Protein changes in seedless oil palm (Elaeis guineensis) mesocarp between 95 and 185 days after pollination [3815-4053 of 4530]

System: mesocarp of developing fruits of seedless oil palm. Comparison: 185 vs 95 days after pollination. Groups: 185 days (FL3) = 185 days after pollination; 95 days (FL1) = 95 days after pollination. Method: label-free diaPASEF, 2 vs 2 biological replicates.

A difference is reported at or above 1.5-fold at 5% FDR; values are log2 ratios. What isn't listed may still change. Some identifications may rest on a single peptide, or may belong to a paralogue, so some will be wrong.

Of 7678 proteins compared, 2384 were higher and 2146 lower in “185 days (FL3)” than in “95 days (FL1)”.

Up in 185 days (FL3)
gene or accession,protein name,log2 ratio,consistent replicates,q
ncbi_105038967,XP_010913217.1 protein HOMOLOG OF MAMMALIAN LYST-INTERACTING PROTEIN 5 isoform X1,+0.8,2/2,0.003
ncbi_105060394,XP_010942370.1 obtusifoliol 14-alpha demethylase,+0.8,2/2,0.005
ncbi_105059404,"XP_010940988.1 ornithine aminotransferase, mitochondrial",+0.8,2/2,0.003
ncbi_105043673,XP_010919617.1 cell number regulator 6,+0.8,2/2,0.01
ncbi_105041772,XP_010917099.1 pectinesterase 31,+0.8,2/2,0.005
ncbi_105054784,"XP_010934677.1 cysteine--tRNA ligase, chloroplastic/mitochondrial isoform X1",+0.8,2/2,0.002
ncbi_105035178,XP_010908928.1 probable methyltransferase PMT26,+0.8,2/2,0.01
ncbi_105050024,XP_010928167.1 COP9 signalosome complex subunit 6a,+0.8,2/2,0.04
ncbi_105051855,XP_010930794.1 uncharacterized protein LOC105051855,+0.8,2/2,0.0007
ncbi_105039975,XP_010914626.1 importin subunit alpha-4 isoform X1,+0.8,2/2,0.002
ncbi_105055567,XP_010935712.1 U-box domain-containing protein 12 isoform X1,+0.8,2/2,0.02
ncbi_105057511,XP_010938446.1 uncharacterized protein LOC105057511,+0.8,2/2,0.03
ncbi_105043289,XP_010919083.1 SUMO-conjugating enzyme SCE1,+0.8,2/2,0.02
ncbi_105058187,XP_010939335.1 conserved oligomeric Golgi complex subunit 3 isoform X1,+0.8,2/2,0.02
ncbi_105057516,XP_019710413.1 LOW QUALITY PROTEIN: potassium transporter 7-like,+0.8,2/2,0.02
ncbi_105039085,XP_010913386.1 transmembrane 9 superfamily member 11,+0.8,2/2,0.007
ncbi_105052340,"XP_019708948.1 2,3-bisphosphoglycerate-independent phosphoglycerate mutase",+0.8,2/2,0.001
ncbi_105052614,XP_010931776.1 importin subunit alpha,+0.8,2/2,0.009
ncbi_105044212,XP_010920336.1 desumoylating isopeptidase 1,+0.8,2/2,0.02
ncbi_105032879,XP_010905763.1 probable serine/threonine-protein kinase DDB_G0291350 isoform X1,+0.8,2/2,0.03
ncbi_105046586,XP_010923517.1 transmembrane emp24 domain-containing protein p24beta3 isoform X1,+0.8,2/2,0.005
ncbi_105044938,XP_010921344.1 uncharacterized protein LOC105044938,+0.8,2/2,0.01
ncbi_105033839,XP_010907081.1 vacuolar protein sorting-associated protein 53 A,+0.8,2/2,0.004
ncbi_105033433,XP_010906541.1 oryzain alpha chain,+0.8,2/2,0.007
ncbi_105032202,XP_010904884.1 ras-related protein RABA1f,+0.8,2/2,0.001
ncbi_105032878,XP_010905762.1 agmatine deiminase,+0.8,2/2,0.002
ncbi_105055526,XP_010935668.1 probable aldo-keto reductase 1,+0.8,2/2,0.001
ncbi_105045817,XP_019705855.1 elongation factor 1-alpha isoform X1,+0.8,2/2,0.03
ncbi_105044524,XP_010920788.1 lys-63-specific deubiquitinase BRCC36 isoform X1,+0.8,2/2,0.01
ncbi_105050294,XP_029121985.1 LOW QUALITY PROTEIN: nuclear-pore anchor,+0.8,2/2,0.003
ncbi_105059219,"XP_010940757.1 pyruvate kinase 1, cytosolic",+0.8,2/2,0.007
ncbi_105046428,XP_010923310.1 uncharacterized protein LOC105046428 isoform X1,+0.8,2/2,0.004
ncbi_105060862,"XP_010943015.1 tuliposide A-converting enzyme 2, chloroplastic",+0.8,2/2,0.002
ncbi_105050655,XP_010929062.1 serine/threonine-protein phosphatase 2A 65 kDa regulatory subunit A beta isoform,+0.8,2/2,0.005
ncbi_105061543,XP_010943930.1 chitin elicitor-binding protein,+0.8,2/2,0.01
ncbi_105046331,XP_010923192.1 universal stress protein PHOS32,+0.8,2/2,0.01
ncbi_105054782,XP_010934675.1 hypersensitive-induced response protein 4 isoform X1,+0.8,2/2,0.002
ncbi_105042370,XP_010917844.1 FH protein interacting protein FIP2 isoform X1,+0.8,2/2,0.007
ncbi_105055889,"XP_010936201.1 branched-chain-amino-acid aminotransferase 5, chloroplastic",+0.8,2/2,0.02
ncbi_105048099,XP_010925599.1 ras-related protein RIC2,+0.8,2/2,0.005
ncbi_105045533,"XP_019705874.1 succinate dehydrogenase subunit 4, mitochondrial",+0.8,2/2,0.005
ncbi_105047790,XP_010925182.1 uncharacterized protein LOC105047790 isoform X1,+0.8,2/2,0.009
ncbi_105050512,"XP_010928866.1 ADP,ATP carrier protein 1, mitochondrial",+0.8,2/2,0.002
ncbi_105035216,XP_010908979.1 F-box protein SKIP22,+0.8,2/2,0.02
ncbi_105054155,XP_010933903.1 zinc finger CCCH domain-containing protein 17,+0.8,2/2,0.01
ncbi_105055064,XP_010935072.1 PI-PLC X-box domain-containing protein DDB_G0293730,+0.8,2/2,0.002
ncbi_105035611,XP_010909517.1 NAD(P)H dehydrogenase (quinone) FQR1 isoform X1,+0.8,2/2,0.002
ncbi_105054975,XP_029123393.1 uncharacterized protein LOC105054975 isoform X1,+0.8,2/2,0.003
ncbi_105045784,XP_010922489.1 protein TONNEAU 1a,+0.8,2/2,0.03
ncbi_105045512,XP_010922124.1 proteasome subunit alpha type-3,+0.8,2/2,0.02
ncbi_105045543,"XP_010922172.1 nicotinamide adenine dinucleotide transporter 1, chloroplastic isoform X1",+0.8,2/2,0.02
ncbi_105052990,"XP_010932282.1 succinate dehydrogenase [ubiquinone] iron-sulfur subunit 1, mitochondrial",+0.8,2/2,0.004
ncbi_105048887,XP_029121513.1 40S ribosomal protein S8 isoform X1,+0.8,2/2,0.01
ncbi_105034235,"XP_010907599.1 pentatricopeptide repeat-containing protein At1g80270, mitochondrial",+0.8,2/2,0.005
ncbi_105054062,XP_010933758.1 SH3 domain-containing protein 2,+0.8,2/2,0.006
ncbi_105059042,"XP_010940485.1 dihydroxy-acid dehydratase, chloroplastic",+0.8,2/2,0.0006
ncbi_105052741,"XP_010931979.1 succinate dehydrogenase subunit 4, mitochondrial",+0.8,2/2,0.003
ncbi_105058010,"XP_010939064.1 methionine--tRNA ligase, chloroplastic/mitochondrial isoform X1",+0.8,2/2,0.04
ncbi_105042948,XP_010918626.1 mitochondrial outer membrane protein porin 6 isoform X1,+0.8,2/2,0.02
ncbi_105042850,"XP_010918492.1 pentatricopeptide repeat-containing protein At2g20710, mitochondrial",+0.8,2/2,0.01
ncbi_105034855,XP_010908473.1 thymidine kinase a,+0.8,2/2,0.02
ncbi_105049799,XP_010927861.1 uncharacterized protein LOC105049799,+0.8,2/2,0.007
ncbi_105039277,XP_010913679.1 plasma membrane ATPase,+0.8,2/2,0.004
ncbi_105038474,XP_010912580.1 acyl-coenzyme A thioesterase 13,+0.8,2/2,0.05
ncbi_105040529,XP_010915393.1 40S ribosomal protein S24-1,+0.8,2/2,0.03
ncbi_105059742,XP_010941463.1 probable transcription factor At3g04930,+0.8,2/2,0.006
ncbi_105044999,XP_010921441.1 uncharacterized protein LOC105044999,+0.8,2/2,0.02
ncbi_105046592,"XP_010923533.1 probable ribose-5-phosphate isomerase 3, chloroplastic",+0.8,2/2,0.001
ncbi_105035653,XP_010909580.1 heavy metal-associated isoprenylated plant protein 39,+0.8,2/2,0.005
ncbi_105049052,XP_010926889.1 biotin--protein ligase 2,+0.8,2/2,0.01
ncbi_105060111,XP_010942025.1 guanine nucleotide-binding protein subunit beta isoform X1,+0.8,2/2,0.02
ncbi_105045690,XP_010922357.1 heat shock cognate 70 kDa protein 2,+0.8,2/2,0.001
ncbi_105053011,XP_010932310.1 integrin-linked protein kinase 1,+0.8,2/2,0.009
ncbi_105037460,XP_029117720.1 calcium-dependent protein kinase 4 isoform X3,+0.8,2/2,0.04
ncbi_105041843,XP_010917193.1 uncharacterized protein LOC105041843,+0.8,2/2,0.008
ncbi_105051278,XP_010929926.1 dolichol-phosphate mannosyltransferase subunit 1,+0.8,2/2,0.04
ncbi_105061405,"XP_010943741.1 pyruvate dehydrogenase E1 component subunit beta-2, mitochondrial",+0.8,2/2,0.02
ncbi_105058265,"XP_010939450.1 presequence protease 1, chloroplastic/mitochondrial isoform X1",+0.8,2/2,0.0006
ncbi_105060829,XP_029116469.1 pectin acetylesterase 8 isoform X1,+0.8,2/2,0.02
ncbi_105042934,XP_010918607.1 uncharacterized protein LOC105042934,+0.8,2/2,0.01
ncbi_105038726,XP_010912891.1 26S proteasome non-ATPase regulatory subunit 6,+0.8,2/2,0.002
ncbi_105045726,"XP_010922398.1 diaminopimelate epimerase, chloroplastic",+0.8,2/2,0.004
ncbi_105040432,XP_010915249.1 eukaryotic initiation factor 4A-8,+0.8,2/2,0.0006
ncbi_105050208,XP_010928441.1 polygalacturonase inhibitor,+0.8,2/2,0.006
ncbi_105042940,XP_010918615.1 serine carboxypeptidase-like,+0.8,2/2,0.03
ncbi_105041852,XP_029119411.1 protein FIP1 isoform X1,+0.8,2/2,0.01
ncbi_105060538,XP_010942601.1 E3 ubiquitin-protein ligase UPL1 isoform X1,+0.8,2/2,0.007
ncbi_105040530,XP_010915394.1 NADP-dependent malic enzyme,+0.8,2/2,0.008
ncbi_105061196,XP_010943472.1 uncharacterized protein LOC105061196,+0.8,2/2,0.009
ncbi_105043430,XP_010919273.1 bifunctional UDP-glucose 4-epimerase and UDP-xylose 4-epimerase 1,+0.8,2/2,0.01
ncbi_105050367,XP_010928647.1 FGGY carbohydrate kinase domain-containing protein isoform X1,+0.8,2/2,0.02
ncbi_105038529,XP_010912667.1 cleft lip and palate transmembrane protein 1 homolog,+0.8,2/2,0.02
ncbi_105053174,"XP_010932535.1 alpha,alpha-trehalose-phosphate synthase",+0.8,2/2,0.01
ncbi_105047048,XP_010924135.1 uncharacterized protein LOC105047048,+0.8,2/2,0.008
ncbi_105044027,XP_010920102.1 heavy metal-associated isoprenylated plant protein 27,+0.8,2/2,0.005
ncbi_105032405,"XP_010905153.1 protein TIC 22-like, chloroplastic",+0.8,2/2,0.005
ncbi_105047052,XP_010924141.1 guanine nucleotide-binding protein subunit beta-like protein A,+0.8,2/2,0.0009
ncbi_105041153,XP_010916299.1 fruit protein pKIWI502,+0.8,2/2,0.005
ncbi_105033971,XP_010907308.1 putative hydrolase C777.06c isoform X1,+0.7,2/2,0.009
ncbi_105044809,NP_001306839.1 superoxide dismutase,+0.7,2/2,0.003
ncbi_105048129,XP_010925637.2 SCAR-like protein 2,+0.7,2/2,0.0006
ncbi_105045139,XP_010921600.1 phospholipase D zeta 1,+0.7,2/2,0.01
ncbi_105034482,XP_010907972.1 uncharacterized protein LOC105034482,+0.7,2/2,0.005
ncbi_105057199,XP_010938006.1 UDP-xylose transporter 3,+0.7,2/2,0.009
ncbi_105057590,XP_010938541.1 coatomer subunit epsilon-1,+0.7,2/2,0.002
ncbi_105050883,XP_010929397.1 uncharacterized protein LOC105050883,+0.7,2/2,0.002
ncbi_105060936,XP_019701460.1 prostaglandin reductase-3,+0.7,2/2,0.02
ncbi_105061520,XP_010943897.1 COP9 signalosome complex subunit 3,+0.7,2/2,0.006
ncbi_105041762,XP_010917086.1 uncharacterized protein LOC105041762 isoform X1,+0.7,2/2,0.008
ncbi_105056244,XP_010936681.1 vacuolar protein sorting-associated protein 45 homolog,+0.7,2/2,0.02
ncbi_105052892,XP_029122800.1 uncharacterized protein LOC105052892 isoform X1,+0.7,2/2,0.03
ncbi_105032916,XP_010905802.1 probable methyltransferase PMT3,+0.7,2/2,0.009
ncbi_105052099,XP_010931105.1 geranylgeranyl transferase type-2 subunit beta 1 isoform X1,+0.7,2/2,0.03
ncbi_105038753,XP_010912936.1 protein SIEVE ELEMENT OCCLUSION B,+0.7,2/2,0.03
ncbi_105054046,XP_010933729.1 AP-2 complex subunit alpha-1,+0.7,2/2,0.004
ncbi_105050617,XP_010929004.1 THO complex subunit 3 isoform X1,+0.7,2/2,0.01
ncbi_105045354,XP_010921905.1 LOW QUALITY PROTEIN: U4/U6 small nuclear ribonucleoprotein PRP4-like protein,+0.7,2/2,0.005
ncbi_105045786,XP_010922490.1 leucine aminopeptidase isoform X1,+0.7,2/2,0.004
ncbi_105032471,"XP_010905226.1 thiosulfate sulfurtransferase 16, chloroplastic isoform X1",+0.7,2/2,0.007

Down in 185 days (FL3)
gene or accession,name,log2 ratio,consistent replicates,q
ncbi_105043786,XP_010919784.1 (S)-ureidoglycine aminohydrolase isoform X1,-0.8,2/2,0.005
ncbi_105050125,XP_010928319.1 flowering time control protein FCA,-0.8,2/2,0.02
ncbi_105032769,XP_010905630.1 upstream activation factor subunit spp27 isoform X1,-0.8,2/2,0.005
ncbi_105032070,XP_010904715.1 uncharacterized protein LOC105032070 isoform X1,-0.8,2/2,0.02
ncbi_105044657,XP_010920927.1 uncharacterized protein LOC105044657,-0.8,2/2,0.01
ncbi_105044341,XP_010920502.1 eukaryotic translation initiation factor 3 subunit G,-0.8,2/2,0.0008
ncbi_105057722,XP_019710482.1 xylose isomerase isoform X2,-0.8,2/2,0.0008
ncbi_105032309,"XP_010905021.1 translation initiation factor IF3-2, chloroplastic isoform X1",-0.8,2/2,0.02
ncbi_105033089,XP_010906045.1 tubulin-folding cofactor A,-0.8,2/2,0.001
ncbi_105048227,XP_029121335.1 LOW QUALITY PROTEIN: crooked neck-like protein 1,-0.8,2/2,0.03
ncbi_105046325,XP_010923186.1 7-deoxyloganetic acid glucosyltransferase,-0.8,2/2,0.02
ncbi_105038911,XP_010913132.1 uncharacterized protein LOC105038911,-0.8,2/2,0.0006
ncbi_105033436,XP_010906548.1 uncharacterized protein LOC105033436,-0.8,2/2,0.007
ncbi_105051190,XP_010929803.1 small ubiquitin-related modifier 2,-0.8,2/2,0.004
ncbi_105034446,XP_010907926.1 SUN domain-containing protein 2,-0.8,2/2,0.05
ncbi_105057115,XP_010937887.1 ERBB-3 BINDING PROTEIN 1,-0.8,2/2,0.005
ncbi_105046674,XP_010923633.1 peptidyl-prolyl cis-trans isomerase E,-0.8,2/2,0.001
ncbi_105034427,XP_010907892.1 ras GTPase-activating protein-binding protein 1 isoform X1,-0.8,2/2,0.002
ncbi_105059833,"XP_019711174.1 twinkle homolog protein, chloroplastic/mitochondrial isoform X1",-0.8,2/2,0.04
ncbi_105058994,XP_010940407.1 clathrin light chain 2,-0.8,2/2,0.02
ncbi_105046079,XP_010922877.1 uncharacterized protein LOC105046079,-0.8,2/2,0.01
ncbi_105059689,"XP_010941398.1 ATP-dependent zinc metalloprotease FTSH 1, chloroplastic",-0.8,2/2,0.001
ncbi_105033862,XP_010907121.1 uncharacterized protein LOC105033862,-0.8,2/2,0.02
ncbi_105044798,XP_010921115.1 uroporphyrinogen decarboxylase,-0.8,2/2,0.05
ncbi_105039520,XP_010913997.1 ubiquitin-conjugating enzyme E2 8,-0.8,2/2,0.005
ncbi_105032397,XP_010905143.1 chloroplast envelope quinone oxidoreductase homolog,-0.8,2/2,0.02
ncbi_105047874,XP_010925291.1 uncharacterized protein LOC105047874 isoform X1,-0.8,2/2,0.04
ncbi_105038003,XP_010911966.1 transcription factor VIP1,-0.8,2/2,0.006
ncbi_105056881,XP_010937529.1 folylpolyglutamate synthase isoform X1,-0.8,2/2,0.03
ncbi_105059074,"XP_010940538.1 50S ribosomal protein L9, chloroplastic",-0.8,2/2,0.005
ncbi_105036776,"XP_010910811.1 tubulin-folding cofactor E, partial",-0.8,2/2,0.05
ncbi_105052500,XP_010931632.1 bifunctional protein FolD 2,-0.8,2/2,0.002
ncbi_105037415,XP_010911387.1 replication factor C subunit 4,-0.8,2/2,0.02
ncbi_105049932,"XP_010928038.1 39S ribosomal protein L46, mitochondrial",-0.8,2/2,0.02
ncbi_105046709,XP_010923679.1 kxDL motif-containing protein 1 isoform X1,-0.8,2/2,0.01
ncbi_105055498,XP_010935643.1 splicing factor U2af large subunit A isoform X1,-0.8,2/2,0.01
ncbi_105039892,XP_010914507.1 probable polygalacturonase,-0.8,2/2,0.002
ncbi_105056298,XP_029123744.1 uncharacterized protein At4g28440,-0.8,2/2,0.02
ncbi_105054415,XP_010934207.1 calcium-dependent protein kinase 18,-0.8,2/2,0.04
ncbi_105052633,XP_010931809.1 uncharacterized protein LOC105052633,-0.8,2/2,0.02
ncbi_105033501,XP_010906632.1 homeobox protein HOX1A isoform X1,-0.8,2/2,0.02
ncbi_105034583,XP_010908100.1 peroxidase 47,-0.8,2/2,0.02
ncbi_105039865,XP_029118778.1 U1 small nuclear ribonucleoprotein A isoform X1,-0.8,2/2,0.008
ncbi_105038553,XP_010912698.1 ras-related protein RABD1 isoform X1,-0.8,2/2,0.02
ncbi_105049137,"XP_010927004.2 50S ribosomal protein L1, chloroplastic",-0.8,2/2,0.002
ncbi_105049561,XP_029121774.1 protein-L-isoaspartate O-methyltransferase isoform X1,-0.8,2/2,0.001
ncbi_105048908,XP_010926697.1 serine carboxypeptidase-like 50,-0.8,2/2,0.001
ncbi_105058755,XP_010940089.1 phosphopantetheine adenylyltransferase,-0.8,2/2,0.006
ncbi_105038531,"XP_010912668.2 single-stranded DNA-binding protein WHY2, mitochondrial",-0.8,2/2,0.008
ncbi_105052708,XP_010931928.1 auxin-binding protein 4,-0.8,2/2,0.004
ncbi_105036238,XP_029117993.1 outer envelope protein 61 isoform X1,-0.8,2/2,0.004
ncbi_105048592,XP_010926240.1 UBP1-associated protein 2B isoform X1,-0.8,2/2,0.008
ncbi_105042407,XP_010917905.1 uncharacterized protein LOC105042407,-0.8,2/2,0.008
ncbi_105057444,XP_010938353.1 60S ribosomal protein L19-3,-0.8,2/2,0.004
ncbi_105041860,XP_010917225.1 oryzain gamma chain,-0.8,2/2,0.02
ncbi_105049471,XP_010927429.1 uncharacterized protein LOC105049471,-0.8,2/2,0.01
ncbi_105033124,XP_010906091.1 probable serine/threonine-protein kinase SIS8 isoform X1,-0.8,2/2,0.05
ncbi_105036863,"XP_010910889.1 uncharacterized protein LOC105036863, partial",-0.8,2/2,0.009
ncbi_105032124,XP_010904781.1 probable nucleolar protein 5-2,-0.8,2/2,0.004
ncbi_105043760,XP_029119992.1 protein mago nashi homolog isoform X1,-0.8,2/2,0.003
ncbi_105040587,XP_010915478.1 60S ribosomal protein L11,-0.8,2/2,0.0008
ncbi_105052972,"XP_010932264.1 28 kDa ribonucleoprotein, chloroplastic",-0.8,2/2,0.001
ncbi_105032861,XP_010905742.1 uncharacterized protein LOC105032861 isoform X1,-0.8,2/2,0.02
ncbi_105036533,"XP_010910605.1 39S ribosomal protein L47, mitochondrial",-0.8,2/2,0.009
ncbi_105045323,XP_010921862.1 elongation factor 1-beta,-0.8,2/2,0.0007
ncbi_105039154,XP_010913485.1 peroxidase 63,-0.8,2/2,0.008
ncbi_105058974,"XP_010940372.1 thioredoxin X, chloroplastic",-0.8,2/2,0.003
ncbi_105050403,XP_010928704.1 60S ribosomal protein L7-2,-0.8,2/2,0.005
ncbi_105047518,XP_010924764.1 neutral ceramidase isoform X1,-0.8,2/2,0.02
ncbi_105060679,XP_010942777.1 40S ribosomal protein S3a,-0.8,2/2,0.006
ncbi_105037560,XP_019703400.1 uncharacterized protein LOC105037560,-0.8,2/2,0.004
ncbi_105035360,XP_010909212.1 selenoprotein F,-0.8,2/2,0.002
ncbi_105038408,XP_010912515.1 dirigent protein 19,-0.8,2/2,0.01
ncbi_105048745,XP_010926483.1 GTPase activating protein 1,-0.8,2/2,0.008
ncbi_105032409,XP_010905156.1 70 kDa peptidyl-prolyl isomerase,-0.8,2/2,0.0007
ncbi_105035712,"XP_010909683.1 CBS domain-containing protein CBSX3, mitochondrial",-0.8,2/2,0.0006
ncbi_105060260,XP_029116334.1 methyltransferase N6AMT1 isoform X1,-0.8,2/2,0.009
ncbi_105057660,"XP_010938634.1 acyl carrier protein 2, mitochondrial isoform X1",-0.8,2/2,0.002
ncbi_105035570,XP_010909473.1 uncharacterized protein LOC105035570,-0.8,2/2,0.04
ncbi_105038935,XP_010913172.1 UBP1-associated protein 2C,-0.8,2/2,0.001
ncbi_105036034,XP_010910069.1 inositol monophosphatase 3,-0.8,2/2,0.0006
ncbi_105044777,XP_010921084.1 TOM1-like protein 6 isoform X1,-0.8,2/2,0.04
ncbi_105039503,XP_010913975.1 protein-tyrosine-phosphatase IBR5,-0.8,2/2,0.03
ncbi_105035462,XP_010909333.1 aspartic proteinase,-0.8,2/2,0.0006
ncbi_105046633,XP_010923585.1 eukaryotic translation initiation factor 6-2,-0.8,2/2,0.04
ncbi_105058188,XP_010939344.1 probable RNA-binding protein 46,-0.7,2/2,0.02
ncbi_105052422,"XP_010931520.1 acyl carrier protein 1, mitochondrial",-0.7,2/2,0.003
ncbi_105056053,XP_010936414.1 SNF1-related protein kinase regulatory subunit beta-2 isoform X1,-0.7,2/2,0.01
ncbi_105052859,XP_010932124.1 AT-rich interactive domain-containing protein 5 isoform X1,-0.7,2/2,0.03
ncbi_105051394,XP_010930135.1 protein DETOXIFICATION 40 isoform X1,-0.7,2/2,0.01
ncbi_105046267,XP_010923110.1 uncharacterized acetyltransferase At3g50280,-0.7,2/2,0.05
ncbi_105037769,"XP_010911697.1 probable mediator of RNA polymerase II transcription subunit 37c, partial",-0.7,2/2,0.02
ncbi_105059623,"XP_010941300.2 protein WHAT'S THIS FACTOR 9, mitochondrial",-0.7,2/2,0.008
ncbi_105059513,XP_010941137.1 vesicle-associated protein 1-2,-0.7,2/2,0.004
ncbi_105033417,XP_010906512.1 clathrin interactor EPSIN 2,-0.7,2/2,0.008
ncbi_105053713,XP_010933275.1 THO complex subunit 1 isoform X1,-0.7,2/2,0.03
ncbi_105031938,XP_010904540.1 protein-L-isoaspartate O-methyltransferase isoform X1,-0.7,2/2,0.007
ncbi_105040976,XP_029119174.1 negative regulator of systemic acquired resistance SNI1 isoform X1,-0.7,2/2,0.005
ncbi_105054094,XP_019709282.1 RNA-binding protein 1 isoform X1,-0.7,2/2,0.003
ncbi_105055619,XP_010935811.2 protein BTR1,-0.7,2/2,0.003
ncbi_105057683,XP_010938671.1 uncharacterized protein LOC105057683,-0.7,2/2,0.005
ncbi_105055030,XP_010935025.1 probable ADP-ribosylation factor GTPase-activating protein AGD8 isoform X1,-0.7,2/2,0.007
ncbi_105039059,XP_010913340.1 ER membrane protein complex subunit 7 homolog,-0.7,2/2,0.01
ncbi_105055105,XP_010935123.1 SKP1-like protein 1,-0.7,2/2,0.04
ncbi_105058557,XP_010939822.1 subtilisin-like protease SBT1.7,-0.7,2/2,0.0007
ncbi_105036234,"XP_010910303.1 DNA repair RAD52-like protein 1, mitochondrial",-0.7,2/2,0.004
ncbi_105035044,XP_010908741.1 histone deacetylase HDT2,-0.7,2/2,0.001
ncbi_105050735,XP_029122107.1 LOW QUALITY PROTEIN: uncharacterized protein LOC105050735,-0.7,2/2,0.001
ncbi_105052031,XP_010931016.1 zinc finger CCCH domain-containing protein 24,-0.7,2/2,0.006
ncbi_105043463,XP_010919320.1 mitochondrial import inner membrane translocase subunit TIM23-1,-0.7,2/2,0.02
ncbi_105048134,XP_010925645.3 14-3-3 protein 9 isoform X1,-0.7,2/2,0.0007
ncbi_105053513,XP_010933005.1 protein decapping 5,-0.7,2/2,0.04
ncbi_105042870,XP_010918518.1 membrane steroid-binding protein 1,-0.7,2/2,0.0007
ncbi_105055550,"XP_029123554.1 3-ketoacyl-CoA thiolase 2, peroxisomal isoform X1",-0.7,2/2,0.007
ncbi_105043784,XP_029120001.1 mediator of RNA polymerase II transcription subunit 31 isoform X1,-0.7,2/2,0.007
ncbi_105048691,XP_010926399.1 red chlorophyll catabolite reductase,-0.7,2/2,0.01
ncbi_105051838,XP_010930773.1 patellin-3,-0.7,2/2,0.01
ncbi_105042470,XP_010917999.1 cyclin-H1-1 isoform X1,-0.7,2/2,0.009
ncbi_105032917,XP_010905806.1 NADH dehydrogenase [ubiquinone] 1 alpha subcomplex subunit 13-B,-0.7,2/2,0.007
ncbi_105045129,"XP_010921586.1 polyphenol oxidase, chloroplastic",-0.7,2/2,0.0007